Title: Protein content of human HepG2 hepatoma cells in normoglycemic medium (1 to 340 of 3407)

HepG2 is a human hepatocellular carcinoma line from a male donor and is often used as an in vitro model of liver. These cells were grown in normal-glucose medium throughout and served as the untreated reference in a study of nicotinamide mononucleotide (NMN), a NAD+ precursor tested against type 2 diabetes.

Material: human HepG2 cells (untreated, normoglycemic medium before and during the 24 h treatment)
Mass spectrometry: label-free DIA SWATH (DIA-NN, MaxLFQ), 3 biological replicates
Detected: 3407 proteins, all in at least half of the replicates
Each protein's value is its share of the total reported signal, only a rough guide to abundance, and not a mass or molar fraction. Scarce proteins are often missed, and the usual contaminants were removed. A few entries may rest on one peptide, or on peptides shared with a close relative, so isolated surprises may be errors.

1. KRT8 | 1.3%
2. HSPD1 | 1.1%
3. KRT18 | 0.94%
4. P4HB | 0.82%
5. PRDX1 | 0.73%
6. HSP90AB1 | 0.69%
7. PFN1 | 0.6%
8. TUBB | 0.53%
9. MIF | 0.52%
10. HEL-S-133P | 0.5%
11. NCL | 0.49%
12. NQO1 | 0.47%
13. EIF4A2 | 0.46%
14. PEBP1 | 0.46%
15. NPM1 | 0.45%
16. HNRNPA2B1 | 0.43%
17. CLIC1 | 0.39%
18. RPLP2 | 0.38%
19. MDH2 | 0.36%
20. HEL-S-2a | 0.36%
21. HEL-S-128m | 0.35%
22. HEL-S-123m | 0.34%
23. CANX | 0.33%
24. HEL-S-162eP | 0.33%
25. SET | 0.33%
26. GLUD1 | 0.33%
27. SLC2A1 | 0.29%
28. HEL-S-69p | 0.29%
29. RACK1 | 0.29%
30. EEF2 | 0.28%
31. RPS3 | 0.27%
32. TUBA1C | 0.27%
33. HIST1H2BJ | 0.27%
34. PRDX3 | 0.26%
35. RPS7 | 0.26%
36. GDH | 0.25%
37. XRCC5 | 0.25%
38. RAN | 0.24%
39. RPS21 | 0.24%
40. FSCN1 | 0.24%
41. SLC25A5 | 0.24%
42. YWHAZ | 0.23%
43. CLTC | 0.23%
44. HEL-S-49 | 0.22%
45. SLC25A3 | 0.22%
46. RPL22 | 0.22%
47. PTGES3 | 0.22%
48. VDAC1 | 0.22%
49. TUFM | 0.22%
50. DKFZp564G1016 | 0.21%
51. RPL30 | 0.21%
52. TUBB2C | 0.21%
53. HNRNPC | 0.2%
54. PCNA | 0.2%
55. HEL-S-68p | 0.2%
56. CTSC | 0.2%
57. PLIN3 | 0.2%
58. FBXO2 | 0.2%
59. VAMP3 | 0.19%
60. FARS2 | 0.19%
61. EIF4A1 | 0.19%
62. HNRNPAB | 0.19%
63. PTBP1 | 0.19%
64. FASN | 0.19%
65. HNRNPM | 0.19%
66. PC4 | 0.18%
67. SLC3A2 | 0.18%
68. PHB2 | 0.18%
69. RPL11 | 0.18%
70. CTSB | 0.18%
71. RPLP0 | 0.18%
72. TXN | 0.18%
73. RPS28 | 0.18%
74. EEF1G | 0.17%
75. RPS20 | 0.17%
76. AHCY | 0.17%
77. EIF6 | 0.17%
78. CCT3 | 0.17%
79. CCT6A | 0.17%
80. RPS16 | 0.17%
81. RPS3A | 0.17%
82. PKMYT1 | 0.16%
83. LRPPRC | 0.16%
84. HADHB | 0.16%
85. PCBP1 | 0.16%
86. RPS4X | 0.16%
87. FDXR | 0.16%
88. ATP1A3 | 0.16%
89. PSMB2 | 0.16%
90. CCT8 | 0.16%
91. CS | 0.16%
92. HNRNPU | 0.16%
93. HINT1 | 0.15%
94. TALDO1 | 0.15%
95. GDI2 | 0.15%
96. HEL-S-70p | 0.15%
97. LMNA | 0.15%
98. VDAC2 | 0.15%
99. FABP5 | 0.15%
100. SNTB1 | 0.15%
101. SRSF1 | 0.14%
102. RPS26 | 0.14%
103. APRT | 0.14%
104. FABP1 | 0.14%
105. PARP1 | 0.14%
106. DDOST | 0.14%
107. VAT1 | 0.14%
108. RPS14 | 0.14%
109. KATNAL2 | 0.14%
110. RPS9 | 0.14%
111. ANXA6 | 0.14%
112. CAPZA2 | 0.14%
113. RPL10A | 0.14%
114. GPI | 0.13%
115. ATP5PO | 0.13%
116. XRCC6 | 0.13%
117. AKR1C2 | 0.13%
118. RPL4 | 0.13%
119. ATP5MG | 0.13%
120. HADHA | 0.13%
121. CCT7 | 0.13%
122. GOT2 | 0.13%
123. RALY | 0.13%
124. COX7C | 0.13%
125. SOD2 | 0.13%
126. SLC25A6 | 0.13%
127. EEF1D | 0.13%
128. CALU | 0.13%
129. HIST1H1E | 0.13%
130. PSAT1 | 0.13%
131. TMED9 | 0.13%
132. PAICS | 0.13%
133. RPS19 | 0.12%
134. TBCA | 0.12%
135. HNRNPH1 | 0.12%
136. HEL-S-21 | 0.12%
137. ANP32A | 0.12%
138. DCXR | 0.12%
139. PLOD3 | 0.12%
140. HEL-S-55 | 0.12%
141. RPL9 | 0.12%
142. ETFB | 0.12%
143. RPL23 | 0.12%
144. RPS5 | 0.12%
145. PGAM1 | 0.12%
146. KRT19 | 0.12%
147. ILF2 | 0.12%
148. RPSA | 0.12%
149. COMT | 0.12%
150. COX5B | 0.12%
151. TCP1 | 0.12%
152. PGD | 0.12%
153. RBMX | 0.12%
154. VAPA | 0.12%
155. RRBP1 | 0.12%
156. FBL | 0.11%
157. COX7A2 | 0.11%
158. RAB10 | 0.11%
159. PRKCSH | 0.11%
160. RPN1 | 0.11%
161. EIF5A | 0.11%
162. HEL-S-106 | 0.11%
163. SSR1 | 0.11%
164. CPVL | 0.11%
165. ALDH2 | 0.11%
166. IGF2BP1 | 0.11%
167. CAP1 | 0.11%
168. SRSF7 | 0.11%
169. RPLP1 | 0.11%
170. ETFA | 0.11%
171. RPS13 | 0.11%
172. GNPNAT1 | 0.11%
173. IDH2 | 0.11%
174. PCBP2 | 0.11%
175. HEL-S-274 | 0.11%
176. KPNB1 | 0.11%
177. HYOU1 | 0.11%
178. YWHAQ | 0.11%
179. AKR1C1 | 0.11%
180. COX6C | 0.1%
181. NASP | 0.1%
182. RPS11 | 0.1%
183. OAS3 | 0.1%
184. PA2G4 | 0.1%
185. RAB11A | 0.1%
186. STMN1 | 0.1%
187. C1QBP | 0.1%
188. PSMA4 | 0.1%
189. UGDH | 0.1%
190. APMAP | 0.1%
191. SURF4 | 0.1%
192. EML4 | 0.1%
193. SSB | 0.1%
194. RPS18 | 0.1%
195. TRAP1 | 0.099%
196. DARS | 0.099%
197. SKP1 | 0.099%
198. ALDH4A1 | 0.098%
199. ACLY | 0.098%
200. ACTN4 | 0.098%
201. ECHS1 | 0.097%
202. EPHX1 | 0.097%
203. DDX5 | 0.096%
204. DHX9 | 0.095%
205. CRYZ | 0.095%
206. CUTA | 0.095%
207. AK2 | 0.094%
208. DLST | 0.094%
209. ADK | 0.094%
210. FUS | 0.094%
211. ACAT1 | 0.093%
212. FNDC3A | 0.092%
213. COX5A | 0.092%
214. PHB | 0.091%
215. HAS1 | 0.091%
216. G6PD | 0.091%
217. HPD | 0.091%
218. HEL-S-62p | 0.091%
219. DDT | 0.09%
220. hCG_2032701 | 0.09%
221. SERPINH1 | 0.09%
222. RPL5 | 0.09%
223. ILF3 | 0.088%
224. ETF1 | 0.088%
225. RPS8 | 0.088%
226. SPTBN1 | 0.088%
227. CYB5R3 | 0.087%
228. ARF4 | 0.087%
229. FKBP3 | 0.087%
230. ABAT | 0.087%
231. DDX21 | 0.086%
232. SNRPD2 | 0.086%
233. MRPL7/L12 | 0.085%
234. DBI | 0.085%
235. HEL-75 | 0.085%
236. GLRX | 0.085%
237. BOLA2B | 0.085%
238. CMPK1 | 0.085%
239. PSMC3 | 0.085%
240. SLIRP | 0.084%
241. ALDOC | 0.084%
242. ALYREF | 0.084%
243. LASP1 | 0.084%
244. HSPA1B | 0.084%
245. TXNDC17 | 0.083%
246. NARS1 | 0.083%
247. SND1 | 0.083%
248. DDX17 | 0.083%
249. RPS17 | 0.083%
250. LOC402299 | 0.083%
251. HM13 | 0.082%
252. ALDH1B1 | 0.082%
253. DNCL1 | 0.082%
254. HGD | 0.082%
255. AK3 | 0.082%
256. RANBP1 | 0.082%
257. BANF1 | 0.082%
258. SLC9A3R1 | 0.082%
259. AGMAT | 0.081%
260. CYP27A1 | 0.081%
261. KARS1 | 0.08%
262. NONO | 0.08%
263. SFPQ | 0.08%
264. KHSRP | 0.08%
265. POLD1 | 0.08%
266. PSMA2 | 0.08%
267. GIG18 | 0.08%
268. PSMA6 | 0.08%
269. HEL-S-112 | 0.079%
270. YA61 | 0.079%
271. NDUFA4 | 0.079%
272. RPN2 | 0.079%
273. HEL-S-84 | 0.078%
274. TUT4 | 0.077%
275. SCP2 | 0.077%
276. ECH1 | 0.077%
277. MYDGF | 0.077%
278. DDX1 | 0.077%
279. COPS4 | 0.076%
280. LMAN2 | 0.076%
281. SULT2A1 | 0.076%
282. PCBD | 0.075%
283. COPA | 0.075%
284. SSR4 | 0.075%
285. RPL10 | 0.075%
286. UBE2L3 | 0.075%
287. PSME2 | 0.075%
288. MTHFD1 | 0.075%
289. CTNNB1 | 0.074%
290. RAB7A | 0.074%
291. HNRNPL | 0.074%
292. RPL15 | 0.073%
293. U2AF1 | 0.073%
294. FUBP1 | 0.072%
295. FAU | 0.072%
296. HNRPF | 0.072%
297. NUTF2 | 0.072%
298. UBE2I | 0.071%
299. MACROH2A1 | 0.071%
300. HEL-S-5a | 0.07%
301. DLD | 0.07%
302. HSD17B10 | 0.07%
303. RPS6 | 0.07%
304. VIL1 | 0.07%
305. ECI1 | 0.07%
306. ACT | 0.07%
307. ADH5 | 0.07%
308. PSPH | 0.07%
309. ARPC3 | 0.069%
310. ACADVL | 0.069%
311. ABCD3 | 0.069%
312. SPTAN1 | 0.068%
313. AKR1B1 | 0.068%
314. ALDH7A1 | 0.068%
315. NDUFS8 | 0.068%
316. ERAP2 | 0.068%
317. EIF2S1 | 0.068%
318. RPL18 | 0.068%
319. PSMA3 | 0.067%
320. HDLBP | 0.067%
321. UBE1 | 0.066%
322. DHCR7 | 0.066%
323. PTMS | 0.066%
324. POR | 0.066%
325. RABL3 | 0.065%
326. EIF4G1 | 0.065%
327. DKFZp686F18120 | 0.064%
328. MAPK1 | 0.064%
329. RCC1 | 0.064%
330. CPNE1 | 0.064%
331. AARS1 | 0.064%
332. AHSA1 | 0.063%
333. GSPT1 | 0.063%
334. MYH9 | 0.063%
335. NPD011 | 0.063%
336. DKFZp686O2462 | 0.063%
337. PSMC2 | 0.063%
338. DUT | 0.063%
339. PSMB7 | 0.063%
340. ARPC2 | 0.062%

The simple-epithelial keratins KRT8 and KRT18 are among the most abundant proteins, as expected for hepatocyte-derived cells, alongside chaperones, ribosomal proteins and glycolytic enzymes. Several entries carry uninformative 'HEL-S' identifiers from the reference database instead of standard gene names.